## dksA RNA polymerase-binding transcription factor DksA, Pseudomonas aeruginosa

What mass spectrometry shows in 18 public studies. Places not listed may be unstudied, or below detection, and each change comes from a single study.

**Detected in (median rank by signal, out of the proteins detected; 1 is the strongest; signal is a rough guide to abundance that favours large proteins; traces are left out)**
- intracellular in epithelial cells (Pseudomonas aeruginosa with Homo sapiens) [no. 260 of 4200 (1 study)]
- cultured cells [no. 290 of 2800 (13 studies, middle half 220 to 450)]
- cultured cells (Pseudomonas aeruginosa with Pseudomonas phage phiKZ) [no. 320 of 3000 (2 studies, 260 to 390)]
- cultured cells (Pseudomonas aeruginosa with Pseudomonas phage WCHPA-P1) [no. 910 of 3400 (1 study)]

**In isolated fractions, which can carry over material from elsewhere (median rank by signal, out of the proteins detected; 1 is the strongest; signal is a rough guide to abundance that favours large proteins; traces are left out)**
- cultured cells, soluble fraction [no. 130 of 2200 (1 study)]
- cultured cells, cell surface [no. 170 of 930 (1 study)]
- cultured cells, extracellular vesicles [no. 430 of 1800 (1 study)]

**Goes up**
- Pseudomonas aeruginosa UCBPP-PA14 cells in MOPS minimal medium | nutrient-replete growth vs 48 h nitrogen starvation | 2.4-fold (n=4)

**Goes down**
- Pseudomonas aeruginosa clinical isolate LESB58 grown in cation-adjusted Mueller-Hinton broth | carbenicillin (4 h) vs untreated 4 h control | 1.8-fold (n=4)